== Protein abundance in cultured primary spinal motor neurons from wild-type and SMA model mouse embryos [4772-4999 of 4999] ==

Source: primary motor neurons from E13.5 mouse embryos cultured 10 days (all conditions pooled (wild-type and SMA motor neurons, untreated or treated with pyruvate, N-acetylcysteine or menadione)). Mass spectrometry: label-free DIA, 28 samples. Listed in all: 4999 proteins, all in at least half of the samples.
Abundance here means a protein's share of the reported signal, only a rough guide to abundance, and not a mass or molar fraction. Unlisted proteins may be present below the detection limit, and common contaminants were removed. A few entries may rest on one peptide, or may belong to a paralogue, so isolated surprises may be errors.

2-hydroxyacyl-CoA lyase 1 (Hacl1) [Q9QXE0]: 9.1 ppm, found in 23 of 28; G protein-regulated inducer of neurite outgrowth 3 (Gprin3) [Q8BWS5]: 9 ppm; Sorting nexin-17 (Snx17) [Q8BVL3]: 9 ppm, found in 23 of 28; Protein Hook homolog 1 (Hook1) [Q8BIL5]: 9 ppm; cGMP-dependent 3',5'-cyclic phosphodiesterase (Pde2a) [Q922S4]: 8.9 ppm, found in 24 of 28; Cysteine protease ATG4B (Atg4b) [Q8BGE6]: 8.9 ppm, found in 18 of 28; Methionine-R-sulfoxide reductase B2, mitochondrial (Msrb2) [Q78J03]: 8.9 ppm, found in 15 of 28; Zinc finger CCHC domain-containing protein 8 (Zcchc8) [Q9CYA6]: 8.9 ppm, found in 14 of 28; Dual specificity protein phosphatase 19 (Dusp19) [Q8K4T5]: 8.8 ppm, found in 21 of 28; Lipopolysaccharide-responsive and beige-like anchor protein (Lrba) [Q9ESE1]: 8.8 ppm, found in 19 of 28.
Cysteine-rich protein 1 (Crip1) [P63254]: 8.8 ppm, found in 20 of 28; Stonin-1 (Ston1) [Q8CDJ8]: 8.8 ppm, found in 23 of 28; Very low-density lipoprotein receptor (Vldlr) [P98156]: 8.7 ppm; Complex I intermediate-associated protein 30, mitochondrial (Ndufaf1) [Q9CWX2]: 8.7 ppm, found in 26 of 28; WD repeat-containing protein 81 (Wdr81) [Q5ND34]: 8.7 ppm, found in 19 of 28; Negative elongation factor D (Nelfcd) [Q922L6]: 8.7 ppm, found in 18 of 28; Phosphorylase b kinase regulatory subunit beta (Phkb) [Q7TSH2]: 8.7 ppm, found in 15 of 28; Protein fem-1 homolog B (Fem1b) [Q9Z2G0]: 8.7 ppm, found in 15 of 28; Phosphatidylinositol 4-kinase beta (Pi4kb) [Q8BKC8]: 8.6 ppm, found in 22 of 28; Protein phosphatase PTC7 homolog (Pptc7) [Q6NVE9]: 8.6 ppm, found in 19 of 28.
Alpha-mannosidase 2 (Man2a1) [P27046]: 8.6 ppm, found in 19 of 28; Exosome complex component 10 (Exosc10) [P56960]: 8.5 ppm, found in 25 of 28; Induced myeloid leukemia cell differentiation protein Mcl-1 homolog (Mcl1) [P97287]: 8.5 ppm, found in 16 of 28; Kin of IRRE-like protein 1 (Kirrel1) [Q80W68]: 8.5 ppm, found in 24 of 28; Protrudin (Zfyve27) [Q3TXX3]: 8.5 ppm; Rho GTPase-activating protein 23 (Arhgap23) [Q69ZH9]: 8.5 ppm, found in 16 of 28; Serine/threonine-protein phosphatase 2A 65 kDa regulatory subunit A beta isoform (Ppp2r1b) [Q7TNP2]: 8.5 ppm; A-kinase anchor protein 10, mitochondrial (Akap10) [O88845]: 8.4 ppm, found in 27 of 28; Guanine nucleotide-binding protein-like 3-like protein (Gnl3l) [Q6PGG6]: 8.4 ppm, found in 21 of 28; DNA ligase 3 (Lig3) [P97386]: 8.4 ppm.
5-hydroxymethyl-dUMP N-hydrolase (Dnph1) [Q80VJ3]: 8.4 ppm, found in 19 of 28; Liprin-beta-1 (Ppfibp1) [Q8C8U0]: 8.4 ppm, found in 20 of 28; DNA replication licensing factor MCM7 (Mcm7) [Q61881]: 8.4 ppm, found in 25 of 28; Raftlin (Rftn1) [Q6A0D4]: 8.4 ppm; Volume-regulated anion channel subunit LRRC8C (Lrrc8c) [Q8R502]: 8.3 ppm, found in 17 of 28; Intraflagellar transport protein 81 homolog (Ift81) [O35594]: 8.3 ppm, found in 25 of 28; Insulin receptor substrate 1 (Irs1) [P35569]: 8.2 ppm, found in 25 of 28; Astrotactin-2 (Astn2) [Q80Z10]: 8.2 ppm, found in 19 of 28; Protein S100-A16 (S100a16) [Q9D708]: 8.1 ppm, found in 16 of 28; Bis(5'-adenosyl)-triphosphatase enpp4 (Enpp4) [Q8BTJ4]: 8 ppm, found in 18 of 28.
OTU domain-containing protein 4 (Otud4) [B2RRE7]: 8 ppm; PAX3- and PAX7-binding protein 1 (Paxbp1) [P58501]: 8 ppm, found in 26 of 28; RNA-binding protein 45 (Rbm45) [Q8BHN5]: 7.9 ppm; Calcium/calmodulin-dependent protein kinase type 1B (Pnck) [Q9QYK9]: 7.9 ppm, found in 23 of 28; tRNA (uracil-5-)-methyltransferase homolog A (Trmt2a) [Q8BNV1]: 7.9 ppm, found in 15 of 28; Dual specificity protein phosphatase 12 (Dusp12) [Q9D0T2]: 7.8 ppm, found in 18 of 28; WW domain-containing adapter protein with coiled-coil (Wac) [Q924H7]: 7.8 ppm, found in 27 of 28; High mobility group nucleosome-binding domain-containing protein 3 (Hmgn3) [Q9DCB1]: 7.8 ppm, found in 19 of 28; Ribosome biogenesis protein BRX1 homolog (Brix1) [Q9DCA5]: 7.8 ppm, found in 17 of 28; Endosomal/lysosomal proton channel TMEM175 (Tmem175) [Q9CXY1]: 7.8 ppm, found in 17 of 28.
Mitochondrial potassium channel (Ccdc51) [Q3URS9]: 7.8 ppm, found in 17 of 28; Receptor-type tyrosine-protein phosphatase epsilon (Ptpre) [P49446]: 7.7 ppm; Beclin-1 (Becn1) [O88597]: 7.7 ppm, found in 16 of 28; Palmitoyltransferase ZDHHC21 (Zdhhc21) [Q9D270]: 7.6 ppm; Mediator of RNA polymerase II transcription subunit 24 (Med24) [Q99K74]: 7.6 ppm, found in 25 of 28; SAM and SH3 domain-containing protein 1 (Sash1) [P59808]: 7.6 ppm, found in 22 of 28; Fibulin-2 (Fbln2) [P37889]: 7.6 ppm, found in 26 of 28; Very-long-chain (3R)-3-hydroxyacyl-CoA dehydratase 2 (Hacd2) [Q9D3B1]: 7.6 ppm, found in 15 of 28; Epithelial discoidin domain-containing receptor 1 (Ddr1) [Q03146]: 7.6 ppm, found in 20 of 28; Exosome complex exonuclease RRP42 (Exosc7) [Q9D0M0]: 7.5 ppm, found in 22 of 28.
Eukaryotic translation initiation factor 4E transporter (Eif4enif1) [Q9EST3]: 7.5 ppm, found in 16 of 28; Segment polarity protein dishevelled homolog DVL-3 (Dvl3) [Q61062]: 7.5 ppm, found in 23 of 28; Protein phosphatase 1 regulatory subunit 12C (Ppp1r12c) [Q3UMT1]: 7.5 ppm, found in 23 of 28; Cyclin-dependent kinase 11B (Cdk11b) [P24788]: 7.5 ppm, found in 25 of 28; Protocadherin-19 (Pcdh19) [Q80TF3]: 7.5 ppm; Zinc finger FYVE domain-containing protein 16 (Zfyve16) [Q80U44]: 7.4 ppm, found in 21 of 28; Kinase suppressor of Ras 1 (Ksr1) [Q61097]: 7.4 ppm, found in 21 of 28; Apoptosis-stimulating of p53 protein 1 (Ppp1r13b) [Q62415]: 7.4 ppm, found in 27 of 28; Protein shisa-6 (Shisa6) [Q3UH99]: 7.4 ppm, found in 25 of 28; Inositol polyphosphate 5-phosphatase K (Inpp5k) [Q8C5L6]: 7.3 ppm, found in 27 of 28.
Presenilin-1 (Psen1) [P49769]: 7.3 ppm, found in 18 of 28; COMM domain-containing protein 6 (Commd6) [Q3V4B5]: 7.3 ppm, found in 18 of 28; Gamma-aminobutyric acid receptor subunit alpha-5 (Gabra5) [Q8BHJ7]: 7.3 ppm, found in 14 of 28; MICAL-like protein 1 (Micall1) [Q8BGT6]: 7.3 ppm, found in 22 of 28; E3 ubiquitin-protein ligase UBR2 (Ubr2) [Q6WKZ8]: 7.3 ppm, found in 26 of 28; Tetratricopeptide repeat protein 39B (Ttc39b) [Q8BYY4]: 7.3 ppm, found in 16 of 28; High mobility group nucleosome-binding domain-containing protein 5 (Hmgn5) [Q9JL35]: 7.3 ppm; Protein FAM171B (Fam171b) [Q14CH0]: 7.2 ppm, found in 27 of 28; Phosphatidylinositol-3,5-bisphosphate 3-phosphatase MTMR3 (Mtmr3) [Q8K296]: 7.1 ppm; Mitotic spindle assembly checkpoint protein MAD1 (Mad1l1) [Q9WTX8]: 7.1 ppm.
Cholesin (Chlsn) [Q9CXL3]: 7 ppm, found in 15 of 28; Chloride channel CLIC-like protein 1 (Clcc1) [Q99LI2]: 7 ppm, found in 20 of 28; Mitochondrial adenyl nucleotide antiporter SLC25A24 (Slc25a24) [Q8BMD8]: 7 ppm, found in 19 of 28; Leucine-rich repeat and calponin homology domain-containing protein 2 (Lrch2) [Q3UMG5]: 7 ppm; Adenomatous polyposis coli protein 2 (Apc2) [Q9Z1K7]: 6.9 ppm, found in 18 of 28; Rho guanine nucleotide exchange factor 10 (Arhgef10) [Q8C033]: 6.9 ppm, found in 19 of 28; Catenin alpha-3 (Ctnna3) [Q65CL1]: 6.9 ppm, found in 20 of 28; TRIO and F-actin-binding protein (Triobp) [Q99KW3]: 6.9 ppm, found in 17 of 28; Metabotropic glycine receptor (Gpr158) [Q8C419]: 6.9 ppm, found in 26 of 28; Zinc finger ZZ-type and EF-hand domain-containing protein 1 (Zzef1) [Q5SSH7]: 6.9 ppm, found in 26 of 28.
Receptor expression-enhancing protein 6 (Reep6) [Q9JM62]: 6.9 ppm, found in 14 of 28; Leucine-rich repeat-containing protein 49 (Lrrc49) [Q91YK0]: 6.8 ppm, found in 16 of 28; Splicing factor, arginine/serine-rich 19 (Scaf1) [Q5U4C3]: 6.7 ppm, found in 14 of 28; Bifunctional heparan sulfate N-deacetylase/N-sulfotransferase 1 (Ndst1) [Q3UHN9]: 6.7 ppm, found in 25 of 28; BCL2/adenovirus E1B 19 kDa protein-interacting protein 3-like (Bnip3l) [Q9Z2F7]: 6.7 ppm, found in 19 of 28; Dipeptidyl peptidase 2 (Dpp7) [Q9ET22]: 6.7 ppm, found in 22 of 28; Signal-induced proliferation-associated 1-like protein 1 (Sipa1l1) [Q8C0T5]: 6.7 ppm, found in 25 of 28; Glycine receptor subunit alpha-2 (Glra2) [Q7TNC8]: 6.7 ppm, found in 16 of 28; Lysosomal dipeptide transporter MFSD1 (Mfsd1) [Q9DC37]: 6.7 ppm, found in 24 of 28; Kazrin (Kazn) [Q69ZS8]: 6.6 ppm.
ATP-dependent DNA helicase Q1 (Recql) [Q9Z129]: 6.6 ppm, found in 15 of 28; Serine/threonine-protein kinase TAO3 (Taok3) [Q8BYC6]: 6.6 ppm; FHF complex subunit HOOK-interacting protein 1B (Fhip1b) [Q3U2I3]: 6.5 ppm, found in 15 of 28; Ryanodine receptor 2 (Ryr2) [E9Q401]: 6.5 ppm; Death-inducer obliterator 1 (Dido1) [Q8C9B9]: 6.5 ppm; ADP-ribosylation factor-like protein 4C (Arl4c) [P61208]: 6.4 ppm, found in 17 of 28; Probable aminopeptidase NPEPL1 (Npepl1) [Q6NSR8]: 6.4 ppm, found in 15 of 28; REST corepressor 3 (Rcor3) [Q6PGA0]: 6.4 ppm, found in 20 of 28; Nucleoporin NUP188 (Nup188) [Q6ZQH8]: 6.4 ppm, found in 18 of 28; Intraflagellar transport protein 46 homolog (Ift46) [Q9DB07]: 6.3 ppm, found in 22 of 28.
Leucine-rich repeat and immunoglobulin-like domain-containing nogo receptor-interacting protein 2 (Lingo2) [Q3URE9]: 6.3 ppm, found in 24 of 28; Protein RRP5 homolog (Pdcd11) [Q6NS46]: 6.3 ppm, found in 17 of 28; 7SK snRNA methylphosphate capping enzyme (Mepce) [Q8K3A9]: 6.2 ppm, found in 17 of 28; MORN repeat-containing protein 4 (Morn4) [Q6PGF2]: 6.2 ppm, found in 15 of 28; Modulator of apoptosis 1 (Moap1) [Q9ERH6]: 6.2 ppm, found in 14 of 28; Protein N-terminal asparagine amidohydrolase (Ntan1) [Q64311]: 6.1 ppm, found in 14 of 28; Aryl hydrocarbon receptor nuclear translocator 2 (Arnt2) [Q61324]: 6.1 ppm, found in 18 of 28; Target of EGR1 protein 1 (Toe1) [Q9D2E2]: 6.1 ppm, found in 16 of 28; Adenosine deaminase (Ada) [P03958]: 6.1 ppm, found in 21 of 28; YTH domain-containing protein 1 (Ythdc1) [E9Q5K9]: 6 ppm.
Stonin-2 (Ston2) [Q8BZ60]: 6 ppm, found in 23 of 28; Gigaxonin (Gan) [Q8CA72]: 6 ppm, found in 18 of 28; Dolichyldiphosphatase 1 (Dolpp1) [Q9JMF7]: 6 ppm, found in 15 of 28; Formin-2 (Fmn2) [Q9JL04]: 6 ppm, found in 27 of 28; Membrane-bound glycerophospholipid O-acyltransferase 2 (Mboat2) [Q8R3I2]: 6 ppm, found in 14 of 28; Solute carrier family 35 member B1 (Slc35b1) [P97858]: 5.9 ppm, found in 25 of 28; Adenylate cyclase type 2 (Adcy2) [Q80TL1]: 5.9 ppm, found in 25 of 28; Ribosomal RNA processing protein 1 homolog A (Rrp1) [P56183]: 5.9 ppm, found in 19 of 28; Thyroid receptor-interacting protein 6 (Trip6) [Q9Z1Y4]: 5.8 ppm, found in 14 of 28; Zinc transporter SLC39A7 (Slc39a7) [Q31125]: 5.8 ppm, found in 15 of 28.
Apoptosis-stimulating of p53 protein 2 (Tp53bp2) [Q8CG79]: 5.8 ppm, found in 17 of 28; Phosphatidylinositol 4,5-bisphosphate 3-kinase catalytic subunit beta isoform (Pik3cb) [Q8BTI9]: 5.6 ppm, found in 26 of 28; Beta-2-syntrophin (Sntb2) [Q61235]: 5.6 ppm, found in 17 of 28; Asparaginyl-tRNA synthetase (Nars2) [Q8BGV0]: 5.6 ppm, found in 15 of 28; Roquin-1 (Rc3h1) [Q4VGL6]: 5.6 ppm, found in 21 of 28; Dedicator of cytokinesis protein 1 (Dock1) [Q8BUR4]: 5.6 ppm; Transcription elongation factor SPT6 (Supt6h) [Q62383]: 5.5 ppm, found in 18 of 28; Beta-1,4-glucuronyltransferase 1 (B4gat1) [Q8BWP8]: 5.5 ppm, found in 16 of 28; CCR4-NOT transcription complex subunit 11 (Cnot11) [Q9CWN7]: 5.5 ppm, found in 17 of 28; HCLS1-associated protein X-1 (Hax1) [O35387]: 5.5 ppm.
Inositol hexakisphosphate kinase 1 (Ip6k1) [Q6PD10]: 5.4 ppm, found in 15 of 28; TRPM8 channel-associated factor 2 (Tcaf2) [Q921K8]: 5.4 ppm, found in 16 of 28; Cysteine sulfinic acid decarboxylase (Csad) [Q9DBE0]: 5.4 ppm, found in 18 of 28; Serine/threonine-protein phosphatase 1 regulatory subunit 10 (Ppp1r10) [Q80W00]: 5.4 ppm; Zinc finger protein 37 (Zfp37) [P17141]: 5.4 ppm; Kinase non-catalytic C-lobe domain-containing protein 1 (Kndc1) [Q0KK55]: 5.2 ppm; Serine/threonine-protein kinase PAK 4 (Pak4) [Q8BTW9]: 5.2 ppm, found in 15 of 28; Calpain-7 (Capn7) [Q9R1S8]: 5.2 ppm, found in 21 of 28; Proteasome assembly chaperone 3 (Psmg3) [Q9CZH3]: 5.2 ppm, found in 14 of 28; Activating signal cointegrator 1 complex subunit 2 (Ascc2) [Q91WR3]: 5.2 ppm, found in 18 of 28.
Uncharacterized protein C1orf21 homolog (Q8K207): 5.1 ppm, found in 27 of 28; Stomatin-like protein 1 (Stoml1) [Q8CI66]: 5.1 ppm, found in 15 of 28; N-acetylgalactosaminyltransferase 7 (Galnt7) [Q80VA0]: 5 ppm, found in 19 of 28; Kelch-like ECH-associated protein 1 (Keap1) [Q9Z2X8]: 5 ppm, found in 15 of 28; Protein DOP1B (Dop1b) [Q3UHQ6]: 5 ppm, found in 23 of 28; AP-4 complex subunit sigma-1 (Ap4s1) [Q9WVL1]: 4.9 ppm, found in 17 of 28; Structural maintenance of chromosomes protein 4 (Smc4) [Q8CG47]: 4.9 ppm, found in 21 of 28; Copper homeostasis protein cutC homolog (Cutc) [Q9D8X1]: 4.9 ppm, found in 21 of 28; TBC1 domain family member 7 (Tbc1d7) [Q9D0K0]: 4.9 ppm, found in 15 of 28; Activin receptor type-1B (Acvr1b) [Q61271]: 4.8 ppm, found in 16 of 28.
Cerebral cavernous malformations protein 2 homolog (Ccm2) [Q8K2Y9]: 4.8 ppm, found in 23 of 28; General transcription factor IIH subunit 2 (Gtf2h2) [Q9JIB4]: 4.8 ppm, found in 14 of 28; Protein virilizer homolog (Virma) [A2AIV2]: 4.8 ppm, found in 14 of 28; Plasma alpha-L-fucosidase (Fuca2) [Q99KR8]: 4.8 ppm, found in 20 of 28; E3 ubiquitin-protein ligase RMND5A (Rmnd5a) [Q80YQ8]: 4.7 ppm, found in 14 of 28; Protein lin-7 homolog B (Lin7b) [O88951]: 4.7 ppm, found in 17 of 28; Uveal autoantigen with coiled-coil domains and ankyrin repeats (Uaca) [Q8CGB3]: 4.7 ppm, found in 24 of 28; Transformation/transcription domain-associated protein (Trrap) [Q80YV3]: 4.6 ppm, found in 14 of 28; Small ribosomal subunit protein uS12m (Mrps12) [O35680]: 4.6 ppm, found in 15 of 28; Transmembrane protein 70, mitochondrial (Tmem70) [Q921N7]: 4.5 ppm, found in 16 of 28.
Bifunctional methylenetetrahydrofolate dehydrogenase/cyclohydrolase, mitochondrial (Mthfd2) [P18155]: 4.5 ppm, found in 14 of 28; 3'-5' RNA helicase YTHDC2 (Ythdc2) [B2RR83]: 4.5 ppm, found in 18 of 28; H/ACA ribonucleoprotein complex subunit 2 (Nhp2) [Q9CRB2]: 4.5 ppm, found in 22 of 28; Phosphatidylinositol 3-kinase catalytic subunit type 3 (Pik3c3) [Q6PF93]: 4.5 ppm, found in 22 of 28; Capping protein, Arp2/3 and myosin-I linker protein 3 (Carmil3) [Q3UFQ8]: 4.5 ppm, found in 18 of 28; PHD finger protein 14 (Phf14) [Q9D4H9]: 4.4 ppm, found in 21 of 28; Adhesion G protein-coupled receptor B3 (Adgrb3) [Q80ZF8]: 4.4 ppm, found in 14 of 28; Kinesin-like protein KIF3C (Kif3c) [O35066]: 4.4 ppm; E3 ubiquitin-protein ligase HERC2 (Herc2) [Q4U2R1]: 4.3 ppm, found in 18 of 28; General transcription factor 3C polypeptide 1 (Gtf3c1) [Q8K284]: 4.2 ppm, found in 21 of 28.
E3 ubiquitin-protein ligase UHRF2 (Uhrf2) [Q7TMI3]: 4.1 ppm, found in 16 of 28; Sentrin-specific protease 7 (Senp7) [Q8BUH8]: 4.1 ppm, found in 15 of 28; Intraflagellar transport protein 122 homolog (Ift122) [Q6NWV3]: 4.1 ppm, found in 21 of 28; Transmembrane and coiled-coil domains protein 1 (Tmcc1) [Q69ZZ6]: 4 ppm, found in 19 of 28; Protein kinase C theta type (Prkcq) [Q02111]: 4 ppm, found in 16 of 28; Polyphosphoinositide phosphatase (Fig4) [Q91WF7]: 4 ppm, found in 20 of 28; Regulator of G-protein signaling 6 (Rgs6) [Q9Z2H2]: 4 ppm, found in 15 of 28; Peroxisomal membrane protein PEX13 (Pex13) [Q9D0K1]: 3.9 ppm, found in 14 of 28; Multiple inositol polyphosphate phosphatase 1 (Minpp1) [Q9Z2L6]: 3.8 ppm, found in 14 of 28; MAM domain-containing glycosylphosphatidylinositol anchor protein 1 (Mdga1) [Q0PMG2]: 3.7 ppm, found in 18 of 28.
Nuclear receptor coactivator 7 (Ncoa7) [Q6DFV7]: 3.7 ppm, found in 14 of 28; Coiled-coil domain-containing protein 177 (Ccdc177) [Q3UHB8]: 3.7 ppm, found in 20 of 28; Collagen alpha-1(XI) chain (Col11a1) [Q61245]: 3.6 ppm, found in 14 of 28; Mediator of RNA polymerase II transcription subunit 29 (Med29) [Q9DB91]: 3.6 ppm, found in 17 of 28; Nuclear factor NF-kappa-B p100 subunit (Nfkb2) [Q9WTK5]: 3.6 ppm, found in 20 of 28; Signal peptide, CUB and EGF-like domain-containing protein 3 (Scube3) [Q66PY1]: 3.5 ppm, found in 18 of 28; Prickle-like protein 2 (Prickle2) [Q80Y24]: 3.4 ppm, found in 15 of 28; Membrane-associated guanylate kinase, WW and PDZ domain-containing protein 3 (Magi3) [Q9EQJ9]: 3.3 ppm, found in 17 of 28; Alpha-catulin (Ctnnal1) [O88327]: 3.3 ppm, found in 22 of 28; Protein CBFA2T1 (Runx1t1) [Q61909]: 3.2 ppm, found in 15 of 28.
Disks large homolog 5 (Dlg5) [E9Q9R9]: 3.2 ppm, found in 20 of 28; Phosphatase and actin regulator 4 (Phactr4) [Q501J7]: 3.1 ppm, found in 17 of 28; Poly(ADP-ribose) glycohydrolase (Parg) [O88622]: 3.1 ppm, found in 15 of 28; Phosphopantothenate--cysteine ligase (Ppcs) [Q8VDG5]: 3 ppm, found in 14 of 28; Integrator complex subunit 14 (Ints14) [Q8R3P6]: 2.9 ppm, found in 27 of 28; Histone-lysine N-methyltransferase EHMT2 (Ehmt2) [Q9Z148]: 2.9 ppm, found in 18 of 28; Tumor necrosis factor alpha-induced protein 8 (Tnfaip8) [Q921Z5]: 2.9 ppm, found in 14 of 28; Regulating synaptic membrane exocytosis protein 2 (Rims2) [Q9EQZ7]: 2.8 ppm, found in 21 of 28; Guanine nucleotide exchange factor VAV2 (Vav2) [Q60992]: 2.8 ppm, found in 15 of 28; Solute carrier family 23 member 2 (Slc23a2) [Q9EPR4]: 2.7 ppm, found in 18 of 28.
G kinase-anchoring protein 1 (Gkap1) [Q9JMB0]: 2.7 ppm, found in 18 of 28; Guanylate-binding protein 2 (Gbp2) [Q9Z0E6]: 2.6 ppm, found in 18 of 28; Nephronectin (Npnt) [Q91V88]: 2.5 ppm, found in 15 of 28; tRNA (adenine(58)-N(1))-methyltransferase catalytic subunit TRMT61A (Trmt61a) [Q80XC2]: 2.5 ppm, found in 14 of 28; DNA-directed RNA polymerase II subunit GRINL1A (Polr2m) [Q6P6I6]: 2.3 ppm, found in 20 of 28; Cytoplasmic dynein 2 light intermediate chain 1 (Dync2li1) [Q8K0T2]: 2.2 ppm, found in 17 of 28; Divergent protein kinase domain 1B (Dipk1b) [Q99ML4]: 2 ppm, found in 14 of 28; Ninjurin-1 (Ninj1) [O70131]: 2 ppm, found in 18 of 28; Cytoplasmic dynein 2 heavy chain 1 (Dync2h1) [Q45VK7]: 2 ppm, found in 24 of 28; Angiotensin-converting enzyme (Ace) [P09470]: 1.9 ppm, found in 16 of 28.
RING-type E3 ubiquitin-protein ligase PPIL2 (Ppil2) [Q9D787]: 1.9 ppm, found in 24 of 28; E3 ubiquitin-protein ligase RBBP6 (Rbbp6) [P97868]: 1.8 ppm, found in 14 of 28; Protein ecdysoneless homolog (Ecd) [Q9CS74]: 1.7 ppm, found in 21 of 28; Transcription factor 20 (Tcf20) [Q9EPQ8]: 1.5 ppm, found in 17 of 28; Repulsive guidance molecule B (Rgmb) [Q7TQ33]: 1.5 ppm; Trinucleotide repeat-containing gene 6C protein (Tnrc6c) [Q3UHC0]: 1.5 ppm, found in 15 of 28; Biotinidase (Btd) [Q8CIF4]: 1.4 ppm, found in 15 of 28; Cullin-7 (Cul7) [Q8VE73]: 0.47 ppm, found in 15 of 28.